**Metabolites detected by GC-MS in blood serum of adults without psychiatric illness**

Blood serum was collected from adults with no history of psychiatric disorder or psychiatric medication, who served as the comparison group in a bipolar disorder study. Small molecules were extracted by methanol protein precipitation, then chemically derivatized (methoximation followed by trimethylsilylation) so they become volatile enough for gas chromatography–mass spectrometry. Compounds were identified by matching spectra and retention indices to a reference library, with a second database used for curation.

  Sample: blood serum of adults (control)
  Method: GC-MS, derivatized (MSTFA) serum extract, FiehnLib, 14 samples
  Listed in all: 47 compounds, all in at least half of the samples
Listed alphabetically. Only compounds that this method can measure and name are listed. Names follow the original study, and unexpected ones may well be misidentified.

  1,6-Anhydroglucose
  2-Hydroxybutyric acid
  2-Ketocaproic acid
  2-Ketoisocaproic acid
  3-Hydroxypyridine
  alpha-Tocopherol
  Arachidic acid
  Aspartic acid
  Benzoic acid
  Cholesterol
  Citric acid
  Fructose
  Fucose
  Fumaric acid
  Galactitol
  Glucose
  Glyceric acid
  Glycerol
  Glycine
  Glycolic acid
  Heptadecanoic acid
  Homoserine
  Indole-3-acetic acid
  Isoleucine
  Lactic acid
  Lactose
  Lauric acid
  Linoleic acid
  Maltose
  Methionine
  myo-Inositol
  Myristic acid
  Oleic acid
  p-Cresol
  Palmitic acid
  Palmitoleic acid
  Phenylalanine
  Phosphoric acid
  Pyroglutamic acid
  Serine
  Stearic acid
  Succinic acid
  Threitol
  Threonine
  Tryptophan
  Urea
  Uric acid

The list covers the classic GC-MS view of serum: amino acids, glucose and other sugars, tricarboxylic acid cycle intermediates such as citrate, fumarate and succinate, lactate, free fatty acids, cholesterol, urea and uric acid. Several compounds, such as p-cresol, indole-3-acetic acid and benzoic acid, are largely products of gut microbes or diet. The list is unranked, so it shows what was detected, not how much of each is present.